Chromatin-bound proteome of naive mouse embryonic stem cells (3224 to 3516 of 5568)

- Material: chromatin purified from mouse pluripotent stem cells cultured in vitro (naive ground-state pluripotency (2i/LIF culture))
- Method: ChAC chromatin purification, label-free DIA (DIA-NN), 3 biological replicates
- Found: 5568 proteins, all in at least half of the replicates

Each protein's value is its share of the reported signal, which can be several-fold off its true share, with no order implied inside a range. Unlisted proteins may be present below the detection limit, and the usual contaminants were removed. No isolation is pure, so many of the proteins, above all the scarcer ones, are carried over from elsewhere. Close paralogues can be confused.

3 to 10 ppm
gene	protein_name
Acaca	Acetyl-CoA carboxylase 1
Acap1	Arf-GAP with coiled-coil, ANK repeat and PH domain-containing protein 1
Acbd3	Golgi resident protein GCP60
Acbd5	Acyl-CoA-binding domain-containing protein 5
Acss2	Acetyl-coenzyme A synthetase, cytoplasmic
Adam23	Disintegrin and metalloproteinase domain-containing protein 23
Adprh	ADP-ribosylhydrolase ARH1
Agap1	Arf-GAP with GTPase, ANK repeat and PH domain-containing protein 1
Akap17b	A-kinase anchor protein 17B
Akr1a1	Aldo-keto reductase family 1 member A1
Alg9	Alpha-1,2-mannosyltransferase ALG9
Alkbh5	RNA demethylase ALKBH5
Alms1	Centrosome-associated protein ALMS1
Amotl2	Angiomotin-like protein 2
Anapc1	Anaphase-promoting complex subunit 1
Ap3m1	AP-3 complex subunit mu-1
Arfgap2	ADP-ribosylation factor GTPase-activating protein 2
Arfip1	Arfaptin-1
Arhgap1	Rho GTPase-activating protein 1
Arhgap12	Rho GTPase-activating protein 12
Arhgef1	Rho guanine nucleotide exchange factor 1
Armc8	Armadillo repeat-containing protein 8
Arpc5	Actin-related protein 2/3 complex subunit 5
Arpc5l	Actin-related protein 2/3 complex subunit 5-like protein
Atf2	Cyclic AMP-dependent transcription factor ATF-2
Atp2b1	Plasma membrane calcium-transporting ATPase 1
Atxn7l2	Ataxin 7-like 2
Bag4	BAG family molecular chaperone regulator 4
Bbs9	Protein PTHB1
Bdp1	Transcription factor TFIIIB component B'' homolog
Birc6	Dual E2 ubiquitin-conjugating enzyme/E3 ubiquitin-protein ligase BIRC6
Bnip1	Vesicle transport protein SEC20
Bst2	Bone marrow stromal antigen 2
Bud23	18S rRNA (guanine-N(7))-methyltransferase
C2cd3	C2 domain-containing protein 3
Calu	Calumenin
Capza2	F-actin-capping protein subunit alpha-2
Carnmt1	Carnosine N-methyltransferase
Cask	Peripheral plasma membrane protein CASK
Cbx7	Chromobox protein homolog 7
Cc2d2a	Coiled-coil and C2 domain-containing protein 2A
Ccdc93	Coiled-coil domain-containing protein 93
Ccnl1	Cyclin-L1
Ccnt1	Cyclin-T1
Cdc123	Translation initiation factor eIF2 assembly protein
Cdc42ep4	Cdc42 effector protein 4
Cenpw	Centromere protein W
Cep41	Centrosomal protein of 41 kDa
Cep44	Centrosomal protein of 44 kDa
Cfdp1	Craniofacial development protein 1
Chd3	DNA helicase
Clasrp	CLK4-associating serine/arginine rich protein
Clint1	Clathrin interactor 1
Clk3	Dual specificity protein kinase CLK3
Cntrl	Centriolin
Cog4	Conserved oligomeric Golgi complex subunit 4
Cops2	COP9 signalosome complex subunit 2
Cpne1	Copine-1
Cpt1a	Carnitine O-palmitoyltransferase 1, liver isoform
Crlf3	Cytokine receptor-like factor 3
Cryz	Quinone oxidoreductase
Cyth2	Cytohesin-2
Dcaf1	DDB1- and CUL4-associated factor 1
Dcps	m7GpppX diphosphatase
Dennd2c	DENN domain-containing protein 2C
Denr	Density-regulated protein
Dhx40	Probable ATP-dependent RNA helicase DHX40
Dicer1	Endoribonuclease Dicer
Dnajc25	DnaJ homolog subfamily C member 25
Dock5	Dedicator of cytokinesis protein 5
Dot1l	Histone-lysine N-methyltransferase, H3 lysine-79 specific
Dsg2	Desmoglein-2
Dtnb	Dystrobrevin beta
Dut	Deoxyuridine 5'-triphosphate nucleotidohydrolase
E4f1	Transcription factor E4F1
Efl1	Elongation factor-like GTPase 1
Efr3a	Protein EFR3 homolog A
Ehd4	EH domain-containing protein 4
Ehhadh	Peroxisomal bifunctional enzyme
Eif2b4	Translation initiation factor eIF2B subunit delta
Eif4h	Eukaryotic translation initiation factor 4H
Emb	Embigin
Epb41l4a	Band 4.1-like protein 4A
Ephb4	Ephrin type-B receptor 4
Ephx2	Bifunctional epoxide hydrolase 2
Epn1	Epsin-1
Erbin	Erbin
Erc1	ELKS/Rab6-interacting/CAST family member 1
Erlin1	Erlin-1
Esyt2	Extended synaptotagmin-2
Fads2	Acyl-CoA 6-desaturase
Fam111a	Serine protease FAM111A
Fam83d	Protein FAM83D
Fbxo11	F-box only protein 11
Fbxo15	F-box only protein 15
Fbxo38	F-box only protein 38
Flnc	Filamin-C
Flot2	Flotillin-2
Gatd1	Glutamine amidotransferase-like class 1 domain-containing protein 1
Gcfc2	Intron Large complex component GCFC2
Gfpt2	Glutamine--fructose-6-phosphate aminotransferase [isomerizing] 2
Ghitm	Growth hormone-inducible transmembrane protein
Git1	ARF GTPase-activating protein GIT1
Gja1	Gap junction alpha-1 protein
Gm17067	Predicted gene 17067
Gna11	Guanine nucleotide-binding protein subunit alpha-11
Golga5	Golgin subfamily A member 5
Golm1	Golgi membrane protein 1
Golm2	Protein GOLM2
Golph3	Golgi phosphoprotein 3
Golph3l	Golgi phosphoprotein 3-like
Gon4l	GON-4-like protein
Gpank1	G patch domain and ankyrin repeat-containing protein 1
Grsf1	G-rich sequence factor 1
Haspin	Serine/threonine-protein kinase haspin
Haus2	HAUS augmin-like complex subunit 2
Hcfc2	Host cell factor 2
Hdac3	Histone deacetylase 3
Hook3	Protein Hook homolog 3
Hsf2bp	Heat shock factor 2-binding protein
Hyls1	Centriolar and ciliogenesis-associated protein HYLS1
Idh1	Isocitrate dehydrogenase [NADP] cytoplasmic
Ipo8	Importin-8
Ipo9	Importin-9
Iqsec1	IQ motif and SEC7 domain-containing protein 1
Itsn1	Intersectin-1
Jagn1	Protein jagunal homolog 1
Kif15	Kinesin-like protein KIF15
Klf10	Krueppel-like factor 10
Kmt5b	Histone-lysine N-methyltransferase KMT5B
Kpna4	Importin subunit alpha-3
Lin54	Protein lin-54 homolog
Lin9	Protein lin-9 homolog
Lrrc34	Leucine-rich repeat-containing protein 34
Lsm1	U6 snRNA-associated Sm-like protein LSm1
Lss	Lanosterol synthase
Man1b1	Endoplasmic reticulum mannosyl-oligosaccharide 1,2-alpha-mannosidase
Map2k1	Dual specificity mitogen-activated protein kinase kinase 1
Map7d1	MAP7 domain-containing protein 1
Marcksl1	MARCKS-related protein
Mbd4	Methyl-CpG-binding domain protein 4
Me1	NADP-dependent malic enzyme
Med22	Mediator of RNA polymerase II transcription subunit 22
Mepce	7SK snRNA methylphosphate capping enzyme
Mgmt	Methylated-DNA--protein-cysteine methyltransferase
Micu1	Calcium uptake protein 1, mitochondrial
Mink1	Misshapen-like kinase 1
Mllt10	Protein AF-10
Mpnd	MPN domain-containing protein
Mrfap1	MORF4 family-associated protein 1
Mrpl14	Large ribosomal subunit protein uL14m
Mrpl19	Large ribosomal subunit protein bL19m
Mrpl38	Large ribosomal subunit protein mL38
Mrpl9	Large ribosomal subunit protein bL9m
Mrps18b	Small ribosomal subunit protein mS40
Mrps2	Small ribosomal subunit protein uS2m
Mrps31	Small ribosomal subunit protein mS31
Msmo1	Methylsterol monooxygenase 1
Msto1	Protein misato homolog 1
Mtif2	Translation initiation factor IF-2, mitochondrial
Mtmr2	Phosphatidylinositol-3,5-bisphosphate 3-phosphatase MTMR2
Mycbp2	E3 ubiquitin-protein ligase MYCBP2
N4bp1	NEDD4-binding protein 1
Napa	Alpha-soluble NSF attachment protein
Nav1	Neuron navigator 1
Ncoa3	Nuclear receptor coactivator 3
Ncoa6	Nuclear receptor coactivator 6
Ndufa10	NADH dehydrogenase [ubiquinone] 1 alpha subcomplex subunit 10, mitochondrial
Ndufa6	NADH dehydrogenase [ubiquinone] 1 alpha subcomplex subunit 6
Ndufs3	NADH dehydrogenase [ubiquinone] iron-sulfur protein 3, mitochondrial
Nf2	Merlin
Nherf1	Na(+)/H(+) exchange regulatory cofactor NHE-RF1
Nmd3	60S ribosomal export protein NMD3
Nmnat1	Nicotinamide/nicotinic acid mononucleotide adenylyltransferase 1
Nubp2	Cytosolic Fe-S cluster assembly factor NUBP2
Numb	Protein numb homolog
Oard1	ADP-ribose glycohydrolase OARD1
Osbpl1a	Oxysterol-binding protein-related protein 1
Otx2	Homeobox protein OTX2
Oxa1l	Mitochondrial inner membrane protein OXA1L
P4ha1	Prolyl 4-hydroxylase subunit alpha-1
Palb2	Partner and localizer of BRCA2
Pald1	Paladin
Palm3	Paralemmin-3
Pals2	Protein PALS2
Pard6b	Partitioning defective 6 homolog beta
Pask	PAS domain-containing serine/threonine-protein kinase
Pcgf1	Polycomb group RING finger protein 1
Peak1	Inactive tyrosine-protein kinase PEAK1
Pebp1	Phosphatidylethanolamine-binding protein 1
Pias4	E3 SUMO-protein ligase PIAS4
Pigb	GPI alpha-1,2-mannosyltransferase 3
Pigg	GPI ethanolamine phosphate transferase 2
Pigo	GPI ethanolamine phosphate transferase 3, catalytic subunit
Pkhd1l1	Fibrocystin-L
Pkn2	Serine/threonine-protein kinase N2
Plcb4	1-phosphatidylinositol 4,5-bisphosphate phosphodiesterase
Plekha2	Pleckstrin homology domain-containing family A member 2
Pmpcb	Mitochondrial-processing peptidase subunit beta
Polr2k	DNA-directed RNA polymerases I, II, and III subunit RPABC4
Polr2m	DNA-directed RNA polymerase II subunit GRINL1A
Polr3c	DNA-directed RNA polymerase III subunit RPC3
Ppa1	Inorganic pyrophosphatase
Ppp2r2a	Serine/threonine-protein phosphatase 2A 55 kDa regulatory subunit B alpha isoform
Ppp6r3	Serine/threonine-protein phosphatase 6 regulatory subunit 3
Prcc	Papillary Renal Cell carcinoma (Translocation-associated)
Prdm14	PR domain zinc finger protein 14
Prkaca	cAMP-dependent protein kinase catalytic subunit alpha
Prmt7	Protein arginine N-methyltransferase 7
Prpf39	Pre-mRNA-processing factor 39
Prpf40b	Pre-mRNA-processing factor 40 homolog B
Psma4	Proteasome subunit alpha type-4
Psma5	Proteasome subunit alpha type-5
Psmd5	26S proteasome non-ATPase regulatory subunit 5
Ptprf	Receptor-type tyrosine-protein phosphatase F
Qsox2	Sulfhydryl oxidase 2
Qtrt1	Queuine tRNA-ribosyltransferase catalytic subunit 1
Rab1b	Ras-related protein Rab-1B
Rab3gap2	Rab3 GTPase-activating protein non-catalytic subunit
Raph1	Ras association (RalGDS/AF-6) and pleckstrin homology domains 1
Rdh13	Retinol dehydrogenase 13
Rere	Arginine-glutamic acid dipeptide repeats protein
Rfx2	DNA-binding protein RFX2
Rhoa	Transforming protein RhoA
Rnf17	RING finger protein 17
Rpap3	RNA polymerase II-associated protein 3
Rpl10l	Large ribosomal subunit protein uL16-like
Rpp25l	Ribonuclease P protein subunit p25-like protein
Rxrb	Retinoic acid receptor RXR-beta
Sars1	Serine--tRNA ligase, cytoplasmic
Sde2	Splicing regulator SDE2
Senp7	Sentrin-specific protease 7
Septin10	Septin-10
Sfrp1	Secreted frizzled-related protein 1
Shkbp1	SH3KBP1-binding protein 1
Shroom2	Protein Shroom2
Sirt6	NAD-dependent protein deacylase sirtuin-6
Skic2	Superkiller complex protein 2
Slc25a1	Tricarboxylate transport protein, mitochondrial
Slc25a11	Mitochondrial 2-oxoglutarate/malate carrier protein
Slc2a1	Solute carrier family 2, facilitated glucose transporter member 1
Slc4a1ap	Solute carrier family 4 (anion exchanger), member 1, adaptor protein
Slx4ip	Protein SLX4IP
Snx27	Sorting nexin-27
Src	Proto-oncogene tyrosine-protein kinase Src
Stau2	Double-stranded RNA-binding protein Staufen homolog 2
Syce1	Synaptonemal complex central element protein 1
Taf5l	TAF5-like RNA polymerase II p300/CBP-associated factor-associated factor 65 kDa subunit 5L
Tarbp2	RISC-loading complex subunit TARBP2
Tars1	Threonine--tRNA ligase 1, cytoplasmic
Tbc1d15	TBC1 domain family member 15
Tbcb	Tubulin-folding cofactor B
Tchp	Trichoplein keratin filament-binding protein
Tfap4	Activator protein 4
Tfb1m	Dimethyladenosine transferase 1, mitochondrial
Thap1	THAP domain-containing protein 1
Tigd2	Tigger transposable element-derived protein 2
Tipin	TIMELESS-interacting protein
Toe1	Target of EGR1 protein 1
Togaram1	TOG array regulator of axonemal microtubules protein 1
Trim56	E3 ubiquitin-protein ligase TRIM56
Triml2	Tripartite motif family-like 2
Trip13	Pachytene checkpoint protein 2 homolog
Trmt112	Multifunctional methyltransferase subunit TRM112-like protein
Trmt2a	tRNA (uracil-5-)-methyltransferase homolog A
Tro	Tro protein
Trpm7	Transient receptor potential cation channel subfamily M member 7
Ttc3	E3 ubiquitin-protein ligase TTC3
Tut4	Terminal uridylyltransferase 4
Txndc17	Thioredoxin domain-containing protein 17
Txndc5	Thioredoxin domain-containing protein 5
Tyw1	S-adenosyl-L-methionine-dependent tRNA 4-demethylwyosine synthase TYW1
Ube2v1	Ubiquitin-conjugating enzyme E2 variant 1
Ufd1	Ubiquitin recognition factor in ER-associated degradation protein 1
Unc45a	Protein unc-45 homolog A
Wrap73	WD repeat-containing protein WRAP73
Xpnpep3	Xaa-Pro aminopeptidase 3
Xpo7	Exportin-7
Zbtb40	Zinc finger and BTB domain-containing 40
Zbtb8a	Zinc finger and BTB domain-containing protein 8A
Zfp180	Zinc finger protein 180
Zfp236	Zinc finger protein 236
Zfp59	Zinc finger protein 59
Zfp777	Zinc finger protein 777
Zfp976	Zinc finger protein 976
Zmat5	Zinc finger matrin-type protein 5
Znf143	Zinc finger protein 143
Znf592	Zinc finger protein 592
Znf598	E3 ubiquitin-protein ligase ZNF598
Znf622	Cytoplasmic 60S subunit biogenesis factor ZNF622
Znf654	Zinc finger protein 654
Zrsr2	U2 small nuclear ribonucleoprotein auxiliary factor 35 kDa subunit-related protein 2
Zscan26	Zinc finger and SCAN domain-containing protein 26